== Tc00.1047053508465.90 Galactokinase, putative, Trypanosoma cruzi ==

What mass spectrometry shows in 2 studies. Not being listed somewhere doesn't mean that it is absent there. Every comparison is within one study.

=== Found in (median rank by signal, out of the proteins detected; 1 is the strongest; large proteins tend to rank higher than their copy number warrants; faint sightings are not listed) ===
* epimastigotes | no. 780 of 7500 (1 study)
* cultured cells | no. 480 of 1900 (1 study)
* cultured cells | no. 620 of 1900 (1 study)
* amastigotes | no. 1200 of 4700 (1 study)
* trypomastigotes | no. 1400 of 3400 (1 study)